5571763 – GTP-binding nuclear protein in Aedes aegypti

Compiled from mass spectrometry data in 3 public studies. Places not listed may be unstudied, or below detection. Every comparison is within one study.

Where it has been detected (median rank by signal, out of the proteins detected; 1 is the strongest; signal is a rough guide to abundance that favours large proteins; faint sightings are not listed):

- embryo (Aedes aegypti with Wolbachia pipientis)	#130 of 1000 (1 study)
- adult female	#130 of 450 (1 study)
- Aag-2 cells	#300 of 1400 (1 study)
- larva	#240 of 860 (1 study)
- Aag-2 cells (Aedes aegypti with Chikungunya virus)	#370 of 1300 (1 study)
- testis (Aedes aegypti with Wolbachia pipientis)	#510 of 2400 (1 study)

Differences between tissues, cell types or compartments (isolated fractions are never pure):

- Aedes aegypti; early embryo vs testis: 2.5× higher (n=3)